Mus musculus Brd2 Bromodomain-containing protein 2 [Q7JJ13]

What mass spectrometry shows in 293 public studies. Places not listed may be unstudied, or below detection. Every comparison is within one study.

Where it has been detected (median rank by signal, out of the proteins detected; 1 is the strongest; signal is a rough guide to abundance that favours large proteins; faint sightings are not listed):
CGR8 cells | #1100 of 6000 (1 study)
γδT17 cells | #1200 of 6100 (1 study)
leukemia stem cells | #1200 of 6100 (2 studies, 190 to 2300)
spleen B cells | #1300 of 5900 (2 studies, 1200 to 1400)
spermatogonia | #1400 of 5900 (2 studies, 1400 to 1500)
fetal liver HSPCs | #1200 of 3800 (1 study)
spermatocytes | #1700 of 7000 (1 study)
lymph node T cells | #1700 of 7000 (1 study)
thymus | #1800 of 7900 (2 studies, 1300 to 2300)
MutuDC cells | #1700 of 6400 (1 study)
mIMCD-3 cells | #1500 of 5100 (2 studies)
activated CD4+ T cells | #1400 of 4600 (2 studies, 1400 to 1500)
naive CD8+ T cells | #1500 of 4700 (2 studies, 1500 to 1600)
bone marrow pro/pre-B cells | #1500 of 4200 (1 study)
ML-1 cells | #1900 of 7000 (1 study)
Th2 cells | #1900 of 7200 (2 studies, 1500 to 2300)
Th17 cells | #1800 of 6000 (1 study)
B16-F10 cells | #2000 of 7400 (1 study)
Hoxb8 progenitor cells | #1600 of 4800 (1 study)
naive CD4+ T cells | #1400 of 3500 (4 studies, 1100 to 1700)
gastruloids | #1700 of 5000 (1 study)
J774A.1 cells | #1900 of 5900 (1 study)
hepatoma cells | #2200 of 8600 (1 study)
embryonic stem cells | #1700 of 5100 (22 studies, middle half 1400 to 2000)
Ba/F3 cells | #1800 of 5300 (2 studies, 1700 to 1900)
posterior presomitic mesoderm | #2100 of 7400 (1 study)
CD8+ T cells | #2100 of 6800 (12 studies, middle half 1700 to 2600)
Pfa1 cells | #1600 of 4100 (1 study)
IMG microglial cells | #2200 of 7700 (2 studies, 1500 to 3000)
pancreatic cancer organoids | #1800 of 5100 (1 study)
anterior presomitic mesoderm | #2200 of 7500 (1 study)
CD4+ T cells | #2200 of 7100 (7 studies, 1400 to 2900)
MEF cells | #1900 of 5100 (1 study)
somites | #2300 of 7500 (1 study)
round spermatids | #2100 of 6100 (2 studies, 1300 to 2800)
NSC-34 cells | #2100 of 6300 (1 study)
activated B cells | #2300 of 7800 (2 studies, 2200 to 2500)
blood progenitor cells | #2400 of 8300 (1 study)
pluripotent stem cells | #2200 of 7000 (1 study)
T cells | #2100 of 6100 (3 studies, 1600 to 3200)
natural killer cells | #1900 of 4600 (1 study)
Hepa 1-6 cells | #2500 of 7800 (1 study)
spinal cord macrophages | #2600 of 8400 (1 study)
N9 microglia | #2200 of 6300 (1 study)
spleen T cells | #1600 of 3300 (1 study)
lung adenocarcinoma cells | #2100 of 5500 (1 study)
AML cells | #2100 of 5600 (1 study)
B cells | #2200 of 6000 (3 studies, 1500 to 2500)
intestinal crypts | #1900 of 4100 (1 study)
bone marrow monocytes | #1900 of 4100 (1 study)
lung tumor | #2000 of 4400 (1 study)
lung fibroblasts | #2500 of 7100 (1 study)
activated splenocytes | #2100 of 5000 (1 study)
head | #2300 of 5800 (1 study)
Neuro-2a cells | #2500 of 6900 (3 studies, 1700 to 3300)
fibroblasts | #2500 of 6400 (2 studies, 1800 to 3100)
neural stem cells | #2500 of 6500 (2 studies, 2300 to 2700)
E0771 cells | #2400 of 6000 (1 study)
BV-2 cells | #2500 of 6200 (3 studies, 1000 to 3400)
MH22a cells | #2500 of 6300 (1 study)
colon epithelial cells | #2600 of 6800 (3 studies, 2200 to 3200)
embryo | #2400 of 5700 (1 study)
LLC cells | #2400 of 5500 (1 study)
cytotoxic T cells | #2700 of 6600 (5 studies, 2100 to 2800)
retina | #2400 of 5300 (6 studies, 1500 to 3100)
glomerulus | #2600 of 6300 (3 studies, 2300 to 4800)
CLU177 cells | #2100 of 4100 (1 study)
GT1-7 cells | #2200 of 4200 (1 study)
pancreatic cancer cells | #2900 of 7100 (1 study)
lineage-negative bone marrow cells | #2200 of 4000 (1 study)
forebrain excitatory neurons | #2400 of 4700 (1 study)
mast cells | #2800 of 6600 (1 study)
RAW264.7 cells | #2500 of 5300 (3 studies, 790 to 2900)
colon epithelium (Mus musculus with Citrobacter rodentium) | #2800 of 6300 (1 study)
glomeruli | #3500 of 9700 (1 study)
glomerular endothelial cells | #2200 of 4000 (1 study)
cultured microglia | #3000 of 7000 (1 study)
marginal zone B cells | #2500 of 4900 (1 study)
splenic marginal zone B cells | #2500 of 4900 (1 study)
immortalized bone marrow-derived macrophages | #2400 of 4400 (5 studies, 1900 to 2900)
spinal cord stem cell cultures | #2500 of 4900 (1 study)
neural retina | #2800 of 6200 (2 studies, 2100 to 3600)
C2C12 cells | #3100 of 7200 (1 study)
colon | #3600 of 9400 (2 studies, 2200 to 4900)
NIH-3T3 cells | #2700 of 5300 (6 studies, 1300 to 3100)
kidney tubules | #3000 of 6100 (2 studies, 2800 to 3100)
microglia | #3100 of 6300 (7 studies, 1400 to 4100)
BMA3.1A7 cells | #2900 of 5500 (1 study)
embryonic cerebral cortex | #3000 of 6200 (2 studies, 1700 to 4400)
mesangial cells | #2300 of 3500 (1 study)
bone marrow inflammatory monocytes | #3200 of 6700 (1 study)
embryonic fibroblasts | #3200 of 6500 (17 studies, middle half 2400 to 3700)
MIN6 cells | #3000 of 5600 (2 studies, 1900 to 4000)
T-cell blasts | #2500 of 4100 (1 study)
cortical astrocytes | #3200 of 6500 (1 study)
testis | #3400 of 7200 (5 studies, 2600 to 5700)
primary myoblasts | #2800 of 5000 (2 studies, 2600 to 3000)
podocytes | #3400 of 7400 (1 study)
bEnd.3 cells | #3000 of 5600 (1 study)
inhibitory forebrain neurons | #2500 of 3800 (1 study)
blastocyst | #3000 of 5200 (2 studies, 2900 to 3000)
hematopoietic progenitor cells | #3300 of 6600 (1 study)
cortical neurons | #3000 of 5500 (5 studies, 2900 to 4100)
iKras PDAC cells | #3000 of 5100 (1 study)
liver sinusoidal endothelial cells | #3300 of 6500 (1 study)
intestinal epithelial cells | #3600 of 7300 (1 study)
preMegE bone marrow progenitors | #2700 of 4200 (1 study)
primary neurons | #4100 of 9200 (1 study)
midbrain | #3100 of 5100 (1 study)
bone marrow-derived macrophages | #3400 of 6300 (6 studies, 2600 to 4200)
cortical neurons (Mus musculus with West Nile virus) | #3000 of 4800 (1 study)
muscle stem cells | #3400 of 5900 (2 studies, 3100 to 3600)
forebrain | #3800 of 7600 (1 study)
cortical cultures (Mus musculus with Human alphaherpesvirus 1) | #2900 of 4100 (1 study)
kidney glomerulus | #4200 of 8800 (1 study)
B16 cells | #3400 of 5600 (1 study)
kidney | #3800 of 7100 (8 studies, middle half 2700 to 4500)
cortical GFP-negative cells | #3100 of 4700 (1 study)
cancer-associated fibroblasts | #3400 of 5500 (1 study)
immortalized macrophages | #3200 of 4900 (1 study)
ovary | #4000 of 7900 (1 study)
spleen | #4100 of 8100 (7 studies, 2000 to 4600)
LM3 cells | #3500 of 5800 (1 study)
hippocampus | #3900 of 7100 (2 studies, 2900 to 4800)
embryo head | #4000 of 7400 (1 study)
preCFU-E bone marrow progenitors | #3100 of 4400 (1 study)
macrophages | #3400 of 5500 (2 studies, 3200 to 3700)
neocortex | #3400 of 5100 (1 study)
striatum | #4000 of 7000 (2 studies, 3000 to 4900)
spinal cord neural stem cells | #3600 of 5400 (1 study)
brain | #4600 of 8600 (4 studies, 3600 to 5300)
preosteoclasts | #3700 of 5600 (1 study)
tenocytes | #3900 of 6200 (1 study)
distal colon | #3800 of 6000 (1 study)
peritoneal macrophages | #4100 of 6800 (1 study)
lung | #4100 of 6800 (6 studies, 2700 to 6000)
pelvis | #3900 of 6100 (1 study)
ileum | #3900 of 6100 (1 study)
splenic red pulp macrophages | #4100 of 6400 (1 study)
pancreatic islets | #3900 of 5500 (1 study)
proximal colon | #4000 of 5900 (1 study)
small intestine | #4400 of 6900 (1 study)
femur | #4200 of 6200 (1 study)
adipose tissue | #4300 of 6500 (1 study)
cerebellum | #4400 of 6500 (2 studies, 4000 to 4800)
brown adipose tissue | #4400 of 6300 (2 studies, 3200 to 5500)
large intestine | #4800 of 7300 (1 study)
intestine | #5000 of 7800 (2 studies, 4500 to 5500)
liver | #4900 of 7300 (12 studies, middle half 3600 to 5100)
pancreas | #5200 of 7900 (1 study)
hepatocytes | #5200 of 7700 (2 studies, 5000 to 5400)
visceral adipose tissue | #5700 of 8700 (1 study)
subcutaneous adipose tissue | #6000 of 8700 (1 study)

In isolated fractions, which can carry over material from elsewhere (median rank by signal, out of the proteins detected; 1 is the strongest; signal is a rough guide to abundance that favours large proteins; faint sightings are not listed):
M1 myeloid leukemia cells, cell surface | #160 of 990 (1 study)
embryonic stem cells, nuclear extract | #300 of 3200 (2 studies, 260 to 340)
embryonic stem cells, chromatin | #340 of 3400 (6 studies, 310 to 470)
embryonic stem cells, cell surface | #220 of 1000 (1 study)
early differentiated embryonic stem cells, chromatin | #490 of 4200 (1 study)
forebrain excitatory neurons, nucleus | #400 of 2100 (1 study)
embryonic stem cells, nucleus | #670 of 4200 (3 studies, 500 to 990)
epiblast stem cells, chromatin | #660 of 4000 (1 study)
embryonic stem cells, mitotic chromosomes | #610 of 3100 (1 study)
hepatic stellate cells, membranes | #1100 of 3900 (1 study)
stem cells, chromatin | #1200 of 4300 (1 study)
pluripotent stem cells, chromatin | #1400 of 5600 (1 study)
mesothelial cells, membranes | #1600 of 6000 (1 study)
C2C12 cells, nucleus | #1600 of 5800 (1 study)

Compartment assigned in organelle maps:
nuclear chromatin | E14TG2a cells
chromatin | E14TG2a cells

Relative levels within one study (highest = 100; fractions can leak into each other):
kidney 100, liver 55, brain 48
microglia 100, BV-2 cells 28, cultured microglia 23
fractions of neural stem cells: nucleus 100, whole 35, cytosol 32

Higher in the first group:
Candida albicans infection (5 days) vs PBS injection [flow-sorted bone marrow neutrophils of adult mice]: 1.7× (n=3)
dTAG degrader (6 h) vs control [acid-extracted histone fraction of Hdac1/2-deleted mouse embryonic stem cells expressing HDAC1-FKBP12(F36V)]: 4.8× (n=4)
LPS (6 h) vs untreated [immortalized mouse macrophages (wild type)]: 2.2× (n=3)
LPS (24 h) vs untreated, in MARCKS knockout cells [immortalized mouse macrophages with CRISPR MARCKS knockout]: 1.6× (n=3)
poly(I:C) (10 µg/ml, 24 h) vs untrained [macrophages differentiated in culture from mouse Hoxb8 progenitors with M-CSF]: 1.6× (n=4)
osmotic stress (sucrose 450 mosm/L, 24 h) vs control medium, both mock transfected [mouse embryonic fibroblast (MEF) cells]: 1.8× (n=5)
osmotic stress (sucrose 450 mosm/L, 24 h) vs control medium, both Bpgm knockdown [mouse embryonic fibroblast (MEF) cells]: 1.8× (n=5)
Pkp2 conditional knockout vs control [right ventricle of mice]: 1.4× (n=5)
spared nerve injury vs sham surgery, 14 days after [sciatic nerve of 4-week-old female mice]: 1.6× (n=5)

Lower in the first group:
LPS + IL-4 stimulation vs naive [primary B cells from mouse lymph nodes, activated in culture]: 1.6× (n=3)
anti-IgM (40 h) vs naive [B cells purified from lymph nodes of adult C57BL/6 mice]: 1.7× (n=3)
4 weeks vs 1 week of age [brain of C57BL/6J mice]: 1.7× (n=9)
96 h vs 0 h [mouse embryonic stem cell-derived gastruloids]: 1.6× (n=3)
120 h vs 0 h [mouse embryonic stem cell-derived gastruloids]: 1.8× (n=3)
Lrrc58 siRNA B vs scramble siRNA [primary hepatocytes isolated from mouse liver, cultured]: 1.4× (n=5)
day 4 neutrophils vs day 0 progenitors, control cells [neutrophils differentiated from mouse Hoxb8 cells for 4 days vs mouse Hoxb8 cell-derived progenitors, before differentiation]: 5× (n=3)
differentiated enterocyte-like state (Wnt inhibition with IWP-2) vs crypt-like state (Wnt stimulation with CHIR99021) [mini-gut organoids grown from mouse Lgr5+ intestinal stem cells in Matrigel]: 1.7× (n=3)
differentiated (Wnt inhibition, IWP-2) vs crypt-like (Wnt stimulation, CHIR99021) [mini-gut organoids grown in Matrigel from mouse Lgr5+ intestinal stem cells]: 1.7× (n=3)
late 2-cell embryo vs late 1-cell embryo [mouse oocytes and preimplantation embryos]: 2.7× (n=3)
32 °C vs 37 °C, both in 350 mOsm/l medium [quiescent primary lung fibroblasts from mice, grown to confluence in culture]: 1.3× (n=2)
IgE, IL-4 and IL-33 vs untreated [cultured primary mouse mast cells]: 1.6× (n=4)
24 h activation with anti-CD3/CD28 vs resting, young mice [naive CD4+ T cells purified from spleens of mice]: 1.5× (n=3)
beta-cell Vps41 knockout vs floxed control [pancreatic islets of female mice]: 1.5× (n=3)
24 h 2D culture of primary hepatocytes vs whole liver [primary hepatocytes isolated from liver of adult male C57BL/6NTac mice and 2D-cultured vs liver of adult male C57BL/6NTac mice]: 2.4× (n=8)

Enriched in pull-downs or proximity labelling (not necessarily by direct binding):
HA-IKZF1 wild-type pull-down vs control cells pull-down [anti-HA pull-downs from mouse B3 pre-B cells]: 20× (n=3)
EdU pulse vs DMSO control, harvested immediately [streptavidin pull-downs of EdU-labelled DNA-bound proteins from murine polyomavirus-infected C57 mouse embryonic fibroblasts]: quantified only in Pulse EdU (n=5)
CBX1 reader-BASU pull-down vs nuclear BASU alone [streptavidin pull-downs of nuclear lysates from mouse embryonic stem cells expressing BASU-tagged constructs]: 2.5× (n=4)
CBX7 reader-BASU pull-down vs nuclear BASU alone [streptavidin pull-downs of nuclear lysates from mouse embryonic stem cells expressing BASU-tagged constructs]: 5.2× (n=4)
CBX7-TAF3 dual reader-BASU pull-down vs nuclear BASU alone [streptavidin pull-downs of nuclear lysates from mouse embryonic stem cells expressing BASU-tagged constructs]: 11× (n=4)
TAF3 reader-BASU pull-down vs nuclear BASU alone [streptavidin pull-downs of nuclear lysates from mouse embryonic stem cells expressing BASU-tagged constructs]: 24× (n=4)
flow-sorted mitotic chromosomes vs mitotic lysate pellet [mitotic lysate pellet of metaphase-arrested mouse E14Tg2a embryonic stem cells]: 5× (n=3)
Morc3-3xFLAG pull-down vs untagged control pull-down [anti-FLAG pull-downs from crosslinked chromatin of mouse embryonic stem cells]: quantified only in Morc3-FLAG (n=3)
wild-type Morc3-3xFLAG rescue pull-down vs untagged control pull-down [anti-FLAG pull-downs from crosslinked chromatin of mouse embryonic stem cells]: quantified only in Morc3 wt rescue (n=3)
TET1 pull-down from wild-type cells vs Tet1 knockout cells [anti-TET1 ChIP-MS pull-downs from mouse embryonic stem cells grown in serum plus LIF]: 3.7× (n=3)
BRD2 (anti-mAID) pull-down vs IgG control [anti-mAID pull-downs from nuclear extracts of mouse embryonic stem cells with endogenous BRD2-mAID-V5]: 6200× (n=3)
BMAL1 pull-down vs IgG control, with benzonase [benzonase-treated chromatin immunoprecipitates from formaldehyde-crosslinked liver of C57BL/6N mice]: 2.2× (n=4)
Malat1 fragment 3 pull-down vs control RNA pull-down [RNA pull-downs from nuclear extract of mouse NSC-34 cells]: 2.2× (n=2)
Malat1 fragment 4 pull-down vs control RNA pull-down [RNA pull-downs from nuclear extract of mouse NSC-34 cells]: 2.7× (n=2)
Malat1 fragment 5 pull-down vs control RNA pull-down [RNA pull-downs from nuclear extract of mouse NSC-34 cells]: 5× (n=2)

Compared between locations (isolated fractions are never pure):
kidney vs brain [Mus musculus]: 2.1× higher (n=2)
pericentric heterochromatin vs whole nuclei, liver [Mus musculus liver]: 11× higher (n=3)
liver vs brain [Mus musculus]: 1.4× lower (n=2)
lung vs liver, ZT7 [Mus musculus nuclear extract]: 1.6× lower (n=3)
nucleus vs whole cell input [mouse neural stem cells]: 2.9× higher (n=4)
nucleus vs cytosol [mouse neural stem cells]: 3.1× higher (n=4)
podocytes vs endothelial cells [Mus musculus]: 2.1× lower (n=5)

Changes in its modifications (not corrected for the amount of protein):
S300 phosphorylation (Q7JJ13): JAK2 V617F vs wild-type JAK2, both untreated [mouse Ba/F3 pro-B cells expressing JAK2]: 1.5× higher (n=4)
S300 phosphorylation (Q7JJ13): ruxolitinib and EPO vs EPO alone, wild-type JAK2 [mouse Ba/F3 pro-B cells expressing JAK2]: 1.6× higher (n=4)
S300 phosphorylation (Q7JJ13): long-acting glucagon analogue vs vehicle, chow diet [liver of mice]: 3.1× higher (n=4)
S333 phosphorylation (Q7JJ13): JAK2 V617F vs wild-type JAK2, both untreated [mouse Ba/F3 pro-B cells expressing JAK2]: 1.8× lower (n=4)
S333 phosphorylation (Q7JJ13): EPO vs untreated, wild-type JAK2 [mouse Ba/F3 pro-B cells expressing JAK2]: 2.4× lower (n=4)
S333 phosphorylation (UID15710): 1 Gy X-rays vs unirradiated, 4 h after irradiation [mouse IB10 embryonic stem cells]: 1.8× higher (n=6)
S631 phosphorylation (Q7JJ13): long-acting glucagon analogue vs vehicle, chow diet [liver of mice]: 1.6× higher (n=4)
T6 phosphorylation (Q7JJ13): HBSS starvation (1 h) vs fed DMEM, in ULK1-re-expressing cells [ULK1/ULK2 double knockout mouse embryonic fibroblasts]: 1.8× lower (n=5)
Y629 phosphorylation (Q7JJ13): chronic insulin vs untreated, both insulin-stimulated [mouse 3T3-L1 adipocytes differentiated in culture]: 1.5× higher (n=4)